OsJ_20522 – GBF-interacting protein 1 N-terminal domain-containing protein, Oryza sativa

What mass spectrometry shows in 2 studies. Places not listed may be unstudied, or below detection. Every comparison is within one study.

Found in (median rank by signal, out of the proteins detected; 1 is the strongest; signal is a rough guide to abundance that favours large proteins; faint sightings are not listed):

cultured cells  no. 780 of 1900 (1 study)
seed  no. 3500 of 6000 (1 study)
leaf  no. 5100 of 7800 (1 study)